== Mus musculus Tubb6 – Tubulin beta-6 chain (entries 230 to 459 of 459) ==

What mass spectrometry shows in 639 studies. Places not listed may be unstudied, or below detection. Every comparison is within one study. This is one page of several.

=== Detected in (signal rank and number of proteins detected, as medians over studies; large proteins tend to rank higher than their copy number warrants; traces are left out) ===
lung tumor: rank 1700 of 5000 (2 studies, 1200 to 2200)
ileum: rank 1900 of 6100 (1 study)
cortical neurons: rank 1900 of 5800 (6 studies, 76 to 6000)
kidney: rank 2000 of 6600 (10 studies, middle half 1400 to 2900)
nucleus pulposus: rank 1700 of 4300 (1 study)
medial forebrain bundle: rank 980 of 1500 (1 study)
right ventricle: rank 1800 of 4900 (3 studies, 440 to 2300)
liver: rank 1900 of 5300 (54 studies, middle half 1300 to 2700)
preosteoclasts: rank 2000 of 5600 (1 study)
abscess interface (Mus musculus with Staphylococcus aureus): rank 1300 of 2200 (1 study)
synovial fluid: rank 1200 of 2000 (1 study)
hepatocytes: rank 2200 of 6600 (3 studies, 370 to 4600)
kidney glomerulus: rank 2600 of 8800 (1 study)
heart: rank 1900 of 4400 (21 studies, middle half 1000 to 2400)
left ventricle: rank 2000 of 4900 (4 studies, 480 to 2500)
activated B cells: rank 2600 of 7800 (2 studies, 850 to 4300)
AML cells: rank 2200 of 5600 (1 study)
N9 microglia: rank 2400 of 6300 (1 study)
cortical cultures: rank 2000 of 4200 (1 study)
gastric epithelial cells: rank 2000 of 4400 (1 study)
right atrium: rank 2300 of 5500 (2 studies, 1900 to 2600)
cortical GFP-negative cells: rank 2000 of 3900 (2 studies, 1600 to 2400)
KP-1 cells: rank 1900 of 3600 (1 study)
heart infarct border zone: rank 1700 of 2900 (1 study)
pancreatic epithelial cells: rank 2300 of 5400 (1 study)
left atrium: rank 2300 of 5300 (2 studies, 1900 to 2700)
circle of Willis: rank 2000 of 4000 (1 study)
fetal liver HSPCs: rank 2000 of 3800 (1 study)
prostate: rank 1800 of 3100 (2 studies, 1700 to 1900)
prefrontal cortex: rank 2600 of 6200 (3 studies, 1500 to 2900)
heart left ventricle: rank 2300 of 4600 (4 studies, 1100 to 3400)
T-cell blasts: rank 2200 of 4100 (1 study)
splenic red pulp macrophages: rank 2900 of 6400 (1 study)
brain endothelial cells: rank 3200 of 7200 (1 study)
liver sinusoidal endothelial cells: rank 3100 of 6500 (1 study)
CD4+ T cells: rank 3200 of 6700 (4 studies, 34 to 4500)
bone marrow monocytes: rank 2600 of 4200 (1 study)
cortico-hippocampal neurons: rank 2500 of 4000 (1 study)
glomeruli: rank 4200 of 9700 (1 study)
activated splenocytes: rank 3100 of 5000 (1 study)
colon epithelial cells: rank 3600 of 6800 (3 studies, 420 to 4800)
spinal cord stem cell cultures: rank 3300 of 4900 (1 study)
spleen B cells: rank 3700 of 5900 (2 studies, 3200 to 4100)
B cells: rank 4100 of 6800 (2 studies, 4000 to 4100)
NSC-34 cells: rank 4000 of 6300 (1 study)
kidney tubules: rank 4300 of 6600 (1 study)
mammary xenograft tumor (Homo sapiens with Mus musculus): rank 4900 of 8300 (1 study)

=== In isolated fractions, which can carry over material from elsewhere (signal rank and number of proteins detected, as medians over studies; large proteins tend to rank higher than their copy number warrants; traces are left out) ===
brain endothelial cells, extracellular vesicles: rank 8 of 4900 (1 study)
hippocampus, cytosol: rank 13 of 7800 (1 study)
cortical neurons, membranes: rank 7 of 2100 (1 study)
cerebral cortex, cytosol: rank 17 of 8200 (1 study)
striatum, synaptosomes: rank 17 of 7800 (1 study)
cerebral cortex, synaptosomes: rank 29 of 8100 (1 study)
C2C12 cells, cytoplasm: rank 34 of 6900 (1 study)
Melan-A cells, extracellular vesicles: rank 16 of 830 (1 study)
C2C12 cells, nucleus: rank 99 of 5800 (1 study)
cultured cancer cell lines, extracellular vesicles: rank 52 of 1400 (1 study)
B16-F10 cells, extracellular vesicles: rank 53 of 1300 (1 study)
cortical neuron neurites, neurites: rank 110 of 4500 (1 study)
hippocampus, synaptosomes: rank 200 of 6600 (2 studies, 28 to 370)
embryonic fibroblasts, cytoplasm: rank 140 of 2000 (1 study)
macrophages, ribosomes: rank 120 of 1400 (1 study)
K7M2 cells, extracellular vesicles: rank 93 of 700 (1 study)
E0771 LM2 cells, plasma membrane: rank 210 of 3300 (1 study)
small intestinal epithelial cells, cytosol: rank 290 of 4900 (1 study)
frontal cortex, synaptosomes: rank 260 of 3000 (1 study)
primary myoblasts, cytoplasm: rank 300 of 3800 (1 study)
gonadal white adipocytes, culture medium: rank 410 of 6900 (1 study)
embryonic fibroblasts, membranes: rank 330 of 3700 (1 study)
hepatic stellate cells, cytosol: rank 310 of 3100 (1 study)
pancreas, extracellular matrix-enriched fraction: rank 200 of 1200 (1 study)
inferior colliculus, synaptosome-enriched P2 fraction: rank 400 of 4700 (1 study)
lung, nuclear extract: rank 530 of 7400 (1 study)
kidney, nuclear extract: rank 530 of 7200 (1 study)
MH-S cells, extracellular vesicles: rank 420 of 4300 (1 study)
cortical neuron soma, soma: rank 490 of 5800 (1 study)
bone marrow-derived macrophages, extracellular vesicles: rank 210 of 830 (1 study)
embryonic stem cells, nucleus: rank 510 of 4200 (1 study)
hepatocytes, culture medium: rank 310 of 1400 (1 study)
astrocytes, culture medium: rank 510 of 3400 (1 study)
embryonic stem cells, chromatin: rank 700 of 6100 (2 studies, 440 to 960)
embryonic stem cells, cytosol: rank 530 of 3300 (1 study)
skeletal muscle, insoluble fraction: rank 420 of 1800 (1 study)
brown adipocytes, mitochondria: rank 570 of 3200 (1 study)
forebrain excitatory neurons, nucleus: rank 490 of 2100 (1 study)
iKras PDAC cells, RNA-bound proteins (OOPS interface): rank 490 of 2200 (1 study)
embryonic stem cells, mitotic chromosomes: rank 620 of 3100 (1 study)
retina, membranes: rank 770 of 4200 (1 study)
mesothelial cells, cytosol: rank 780 of 4200 (1 study)
bone marrow, cytoplasm: rank 1000 of 7300 (1 study)
stem cells, chromatin: rank 810 of 4300 (1 study)
cancer-associated fibroblasts, culture medium: rank 740 of 3400 (1 study)
liver, nuclear extract: rank 1000 of 6500 (1 study)
brain, mitochondria: rank 620 of 2400 (1 study)
9091 pancreatic cancer cells, culture medium: rank 720 of 2700 (1 study)
small intestinal epithelial cells, membranes: rank 1100 of 6400 (1 study)
iKras PDAC cells, OOPS organic phase: rank 790 of 2800 (1 study)
RAW264.7 cells, phagosomes: rank 800 of 2800 (1 study)
epiblast stem cells, chromatin: rank 1000 of 4000 (1 study)
hepatic stellate cells, membranes: rank 1100 of 3900 (1 study)
mesothelial cells, membranes: rank 1500 of 6000 (1 study)
liver, cytoplasm: rank 1500 of 6600 (1 study)
pluripotent stem cells, chromatin: rank 1600 of 5600 (1 study)
bone marrow, membranes: rank 2600 of 8900 (1 study)

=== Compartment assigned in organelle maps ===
cytosol: E14TG2a cells, RAW264.7 cells

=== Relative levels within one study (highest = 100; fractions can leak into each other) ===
morula 100, late 2-cell embryo 97, 8-cell embryo 93, late 1-cell embryo 91, down to blastocyst 45
BV-2 cells 100, cultured microglia 63, microglia 10
brain 100, kidney 14, liver 13
brain 100, stomach 6, small intestine 5, large intestine 4, down to kidney 2
dorsal root ganglion 100, dorsal spinal cord 63, sciatic nerve 52, paw skin 47
fractions of neural stem cells: cytosol 100, whole 79, nucleus 39
fractions of 4T1 cells: large extracellular vesicles 100, blebbisomes 85, small extracellular vesicles 78, 2800 g pellet 44, down to motile vesicles 7

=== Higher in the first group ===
splenic CD23+ B cells from mice, purified and stimulated in vitro; TLR9 ligand added vs none, in wild-type B cells stimulated with anti-IgM and anti-CD40: 2.5x (n=4)
splenic CD23+ B cells from mice, purified and stimulated in vitro; TLR9 ligand added vs none, in Rock1 knockout B cells stimulated with anti-IgM and anti-CD40: 2.4x (n=4)
FACS-sorted blood progenitor cells from mice; GATA-2 -77 enhancer mutant vs wild type: 1.9x (n=3)
cytoplasmic fraction of bone marrow cells from INR leukemic mice co-cultured with bone marrow endothelial cells; Compound 27 Elovl1 inhibitor (5 days) vs vehicle: 1.5x (n=3)
flow-sorted bone marrow neutrophils of adult mice; Candida albicans infection (5 days) vs PBS injection: quantified only in C. albicans infected (n=3)
brain of C57BL/6J mice; 4 weeks vs 1 week of age: 1.9x (n=9)
mouse CD8 T cells activated and expanded in culture for 8 days; SGC-0946 vs DMSO: 1.6x (n=4)
cochleae of male BALB/c mice vs cochleae of adult male BALB/c mice; neonatal vs normal-hearing adult: quantified only in Neonate (n=3)
EpCAM+ colonic epithelial cells sorted from distal colon of C57BL/6 mice; C. rodentium-attached vs non-attached cells, CRM12 infection at 6 dpi: 1.9x (n=3)
mouse embryonic stem cells (E14TG2a) differentiated towards epiblast-like cells; 72 h of epiblast-like cell induction vs untreated: 2x (n=4)
mouse E14Tg2a embryonic stem cells; serum/LIF steady state vs 2iL ground state: 2.7x (n=3)
mouse E14Tg2a embryonic stem cells; epiblast-like stem cells (72 h) vs 2iL ground state: 1.8x (n=3)
mouse E14Tg2a embryonic stem cells; 2iL to serum/LIF for 7 days vs 2iL: 2.5x (n=3)
epididymal visceral white adipose tissue of mice; 8 weeks high-fat diet vs 8 weeks regular chow: 2.6x (n=5)
epididymal visceral white adipose tissue of mice; 4 weeks high-fat diet then 4 weeks chow vs 8 weeks regular chow: 2.3x (n=5)
gastrocnemius muscle of adult male mice; COX10 knockout vs wild type: 3.8x (n=3)
mouse embryonic stem cell-derived gastruloids; 72 h vs 0 h: 1.6x (n=3)
mouse embryonic stem cell-derived gastruloids; 96 h vs 0 h: 1.5x (n=3)
mouse embryonic stem cell-derived gastruloids; 120 h vs 0 h: 1.7x (n=3)
medium conditioned for 24 h by gonadal white adipose tissue adipocytes from high-fat-diet-fed mice; medium from Atg7 knockout adipocytes vs medium from wild type adipocytes, both on high-fat diet: 1.5x (n=4)
hearts of 26-day-old Bud23 fl/fl mice; Bud23 knockout (Mck-Cre) vs Cre-negative littermate control: 1.9x (n=3)
heart tissue of adult mice; transverse aortic constriction (7 days) vs sham surgery (7 days): 1.9x (n=4)
hearts of mice; AAV wild-type Rbm20 vs PBS, in wild-type mice: 1.5x (n=4)
paraffin-embedded ileum of female C57BL/6 mice; Schistosoma mansoni infection (7 weeks) vs uninfected: quantified only in week 7 infected (n=3)
immortalized adult-derived mouse microglial (IMG) cells; LPS (24 h) vs untreated, in wild type cells: 1.9x (n=3)
immortalized adult-derived mouse microglial (IMG) cells; LPS (24 h) vs untreated, in Kdm5b knockout cells: 2.3x (n=3)
kidney of adult male C57BL/6 mice; sepsis-associated acute kidney injury vs sepsis without kidney injury, both 24 h after LPS: 1.9x (n=6)
kidney of male mice; ischemia-reperfusion injury vs sham, both on control diet: 1.7x (n=3)
kidney of male mice; ischemia-reperfusion injury vs sham, both on methionine-deprived diet: 1.7x (n=3)
kidney of mice with hepatocyte-specific Uox deletion and control mice; liver-specific Uox knockout vs control: 1.7x (n=6)
isolated glomeruli of mice; anti-THSD7A IgG vs control IgG, in wild-type mice: 1.5x (n=7)
whole lenses of postnatal day 1 C57BL/6J mice vs whole lenses of embryonic day 15.5 C57BL/6J mice; postnatal day 1 vs embryonic day 15.5, wild type: 1.3x (n=3)
livers of 5-week-old HyD-LIR flox/flox mice; hepatocyte-specific HyD-LIR-Venus expression (Alb-Cre) vs HyD-LIR flox/flox control without Cre: 1.6x
liver of mice; CDAHFD vs regular chow: 1.6x (n=6)
liver of male C57BL/6 mice; CCl4 vs olive oil control: 2.9x (n=3)
liver of LAP-tTA/tetO-MYC mice; MYC-driven hepatocellular carcinoma (MYC on) vs normal liver (MYC off): 2.4x (n=9)
livers of adult female mice after 24 h fasting; hepatocyte Tsc1 knockout with RagA GTP vs wild type: 1.5x (n=4)
liver of Ldlr-deficient mice; high-fat diet vs regular chow diet, 6 months: 2.4x (n=6)
liver of mice; liver-specific Lonp1 knockout vs wild type: 3.3x (n=3)
liver of mice; partial hepatectomy vs control: 2.9x (n=7)
liver of mice; high-fat diet vs normal chow diet: 1.9x (n=8)
lung tissue of mice; bleomycin vs saline, in Vcan heterozygous mice: 3.3x (n=3)
lung of adult C57BL/6J mice; bleomycin (21 days) vs PBS, in wild type: 1.5x (n=3)
CD11b-positive microglia isolated from cerebrum of mice; APP NL-G-F knock-in vs wild type, 6 months old: 1.6x (n=3)
oocytes isolated from mouse ovaries; postnatal day 5 vs day 2: 4.2x (n=6)
oocytes isolated from mouse ovaries; postnatal day 10 vs day 5: 1.6x (n=6)
pancreatic islets of female mice; beta-cell Vps41 knockout vs floxed control: 2.4x (n=3)
primary hepatocytes isolated from liver of adult male C57BL/6NTac mice and 2D-cultured vs liver of adult male C57BL/6NTac mice; 24 h 2D culture of primary hepatocytes vs whole liver: 11x (n=8)
proximal colon of mice; treated vs untreated: 1.6x (n=8)
right ventricle of mice; Pkp2 conditional knockout vs control: 2x (n=5)
right ventricle of adult mice; high-fat diet, L-NAME and chronic hypoxia vs standard chow diet: 1.9x (n=4)
right ventricle of adult mice; chronic hypoxia vs standard chow diet (normoxia): 1.5x (n=4)
right ventricle of adult mice; chronic hypoxia added to high-fat diet and L-NAME vs high-fat diet and L-NAME alone: 1.8x (n=5)
sciatic nerve of 4-week-old female mice; spared nerve injury vs sham surgery, 14 days after: 1.6x (n=5)
sciatic nerve of 4-week-old male mice; spared nerve injury vs sham surgery, 14 days after: 1.7x (n=6)
striatum of mice; R6/2 vs non-carrier, both with astrocyte-targeted ZFP: 3.4x (n=3)
testes of adult mice; Mov10l1 conditional knockout vs littermate control: 2.5x (n=5)

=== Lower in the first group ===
conditioned medium of lethally irradiated mouse 3T3-J2 fibroblast feeder cells; low-quality vs standard-quality feeder layer, medium at 6 h: quantified only in SQ 6 h (n=3)
secreted proteins in concentrated culture supernatant of mouse 9091 pancreatic cancer cells; trametinib plus nintedanib (7 days) vs untreated: 1.6x (n=3)
whole aorta of Srf-floxed mice treated with tamoxifen; smooth muscle Srf knockout vs Cre-negative control: 1.5x (n=6)
primary B cells from mouse lymph nodes; activated vs naive: 9.5x (n=3)
CD19+ B cells sorted from lymph nodes of adult C57BL/6 mice; LPS and IL-4 (24 h) vs naive: 1.5x (n=3)
B cells purified from lymph nodes of adult C57BL/6 mice; anti-CD40 + IL-4 (40 h) vs naive: 1.9x (n=3)
B cells purified from lymph nodes of adult C57BL/6 mice; anti-IgM + IL-4 (40 h) vs naive: 1.8x (n=3)
mouse Ba/F3 cells expressing FLT3-ITD with the insertion in the tyrosine kinase domain; quizartinib (24 h) vs untreated: 1.5x (n=4)
blastocysts from C57BL/6J female x PWK/PhJ male mice, cultured in vitro from 8-cell embryos vs full-grown oocytes of C57BL/6J female mice; blastocyst vs full-grown oocyte: 3.1x (n=2)
single pre-implantation mouse embryos; mTOR inhibitor (5 days) vs normal E4.5: 2.6x (n=4)
C2C12 mouse myotubes; sorafenib vs DMSO: 1.9x (n=3)
CD8+ T cells from mouse spleen expanded ex vivo; CpG ODN 1668 vs vehicle control: 1.7x (n=5)
CD8 T cells sorted from lymph nodes of P14 TCR-transgenic mice after in vitro peptide stimulation; PD184352 (2 uM) vs no inhibitor, both GP33-stimulated for 24 h: 6.4x (n=3)
EpCAM+ colonic epithelial cells sorted from distal colon of C57BL/6 mice; wild-type C. rodentium-attached cells (6 dpi) vs uninfected: 1.4x (n=3)
EpCAM+ colonic epithelial cells sorted from distal colon of C57BL/6 mice; CRM12 C. rodentium-attached cells (6 dpi) vs uninfected: 1.3x (n=3)
cultured dorsal root ganglion explants of adult wild-type mice; oxaliplatin (50 uM, 48 h) vs vehicle: 2.5x (n=4)
cultured dorsal root ganglion explants of adult wild-type mice; oxaliplatin (25 uM, 48 h) vs vehicle: 1.9x (n=4)
mouse E14 embryonic stem cells; mTOR inhibitor (24 h) vs untreated: 1.9x (n=3)
mouse E14 embryonic stem cells; mTOR inhibitor (48 h) vs untreated: 2x (n=3)
intestinal epithelial cells isolated from the colon of mice; wild-type Citrobacter rodentium infection vs uninfected: 1.5x (n=2)
mini-gut organoids grown from mouse Lgr5+ intestinal stem cells in Matrigel; differentiated enterocyte-like state (Wnt inhibition with IWP-2) vs crypt-like state (Wnt stimulation with CHIR99021): quantified only in crypt-like (n=3)
mini-gut organoids grown in Matrigel from mouse Lgr5+ intestinal stem cells; differentiated (Wnt inhibition, IWP-2) vs crypt-like (Wnt stimulation, CHIR99021): quantified only in Crypt-like (n=3)
kidney of C57BL/6J mice; 4 weeks vs 1 week of age: 2.1x (n=10)
liver of male C57BL/6 mice; NPLC0393 vs no NPLC0393, both with CCl4: 1.7x (n=3)
liver of mice; advanced NASH (fibrotic) vs normal: 1.9x (n=8)
microdissected small cell lung cancer tumor areas from formalin-fixed lungs of RPF genetically engineered mice; cisplatin-treated alveolar lesions vs vehicle-treated central lesions: 3.3x (n=3)
mouse embryonic fibroblast (MEF) cells; osmotic stress (sucrose 450 mosm/L, 24 h) vs control medium, both mock transfected: 2.3x (n=5)
mouse embryonic fibroblast (MEF) cells; osmotic stress (sucrose 450 mosm/L, 24 h) vs control medium, both Bpgm knockdown: 2.1x (n=5)
allograft tumors of mouse melanoma cells grown in C57BL/6 mice; Ndufs4 knockout vs non-targeting control: 1.6x (n=4)
germinal vesicle oocytes of Padi6 mutant mice; Padi6 homozygous knockout vs Padi6 heterozygous: 2.1x (n=3)
sorted male germ cells from mouse testis; early diplotene vs late pachytene spermatocytes: 12x (n=3)

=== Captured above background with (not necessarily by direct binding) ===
anti-14-3-3θ pull-downs from cortex of 3-month-old mice vs rabbit IgG control pull-downs from cortex of 3-month-old mice; anti-14-3-3θ pull-down vs rabbit IgG pull-down in Cre control mice: 5.1x (n=12)
affinity pull-downs from cultured mouse cells; wild-type bait pull-down vs control pull-down: 4.8x (n=3)
affinity pull-downs from cultured mouse cells; TUBA4A pull-down vs GFP alone: 390x (n=8)
anti-GR ChIP pull-downs from mouse embryonic fibroblasts; anti-GR pull-down vs IgG pull-down, in wild-type cells: quantified only in wild-type GR (n=3)
anti-FLAG pull-downs from Atg7 knockout mouse embryonic fibroblasts; ATG7(2) pull-down vs empty vector pull-down: 5.7x (n=3)
streptavidin pull-downs from mouse embryonic stem cells stably expressing BirA* fusion proteins; BirA*-LSD1 pull-down vs BirA*-NLS, retinoic acid for 24 h: 2.6x (n=4)
streptavidin pull-downs from mouse embryonic stem cells stably expressing BirA* fusion proteins; BirA*-LSD1 pull-down vs BirA*-NLS, retinoic acid for 66 h: 2.4x (n=4)
streptavidin pull-downs from medial forebrain bundle of adult mice with APEX2 expressed in dopaminergic neurons; APEX2 labeling vs APEX2-negative control: 6x (n=4)
anti-GFP pull-downs from mouse MIN6 cells expressing GFP-liprin-α1 vs anti-GFP pull-downs from mouse MIN6 cells expressing GFP; GFP-liprin-α1 pull-down vs GFP alone, basal glucose: quantified only in Liprin basal (n=3)
anti-HA pull-downs from mouse N2a cells stably expressing HA-FLAG-tagged proteins; HA-FLAG-CCNF pull-down vs HA-FLAG-TBC1D7 pull-down: 3.6x (n=3)
anti-FLAG pull-downs from nuclear extracts of mouse P19 cells expressing Trnp1; FLAG-Trnp1 pull-down vs untagged Trnp1 control: 23x (n=3)
anti-FLAG pull-downs from conditionally immortalized mouse podocytes (hsMPs) expressing 3XFLAG-tagged protein; 3XFLAG-TAZ pull-down vs 3XFLAG-Ruby pull-down: quantified only in TAZ bait (n=5)
streptavidin pull-downs from striatum of adult mice with APEX2 expressed in dopaminergic neurons; APEX2 labeling vs APEX2-negative control: 8.5x (n=4)
streptavidin pull-downs from ventral midbrain of adult mice with APEX2 expressed in dopaminergic neurons; APEX2 labeling vs APEX2-negative control: 14x (n=4)

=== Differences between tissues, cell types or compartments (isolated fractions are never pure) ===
extracellular vesicles from mouse 4T1 breast cancer cells; MoVes vs small EVs: 9x lower (n=3)
extracellular vesicles from mouse 4T1 breast cancer cells; MoVes vs large EVs: 15x lower (n=3)
Mus musculus; GFP-positive interneurons vs GFP-negative cells, both from sham mice: 1.8x higher (n=6)
Mus musculus; GFP-positive interneurons vs GFP-negative cells, both sham: 3x lower (n=6)
fractions of E14 mouse embryonic stem cells; nuclear extract vs cytosolic fraction: 15x lower (n=2)
laser-capture microdissected regions of mouse small intestine; crypt region (Paneth cell-enriched) vs smooth muscle: 5.8x lower (n=3)
Mus musculus; kidney vs brain: 7.2x lower (n=2)
Mus musculus nuclear extract; kidney vs liver, ZT4: 2.5x higher (n=3)
Mus musculus nuclear extract; kidney vs liver, ZT7: 5.9x higher (n=3)
Mus musculus; Lgr5-high cells vs Lgr5-low cells: 3.5x higher (n=12)
Mus musculus; liver vs brain: 7.7x lower (n=2)
mouse neural stem cells; nucleus vs whole cell input: 2.1x lower (n=4)
mouse neural stem cells; nucleus vs cytosol: 2.6x lower (n=4)
Mus musculus; pDC vs cDC1: 5.4x lower (n=4)
Mus musculus; epithelial cell-enriched fraction vs whole jejunum tissue: 1.8x lower (n=9)
Mus musculus T-cell blasts; TIS vs parental cell lysate: 74x lower (n=3)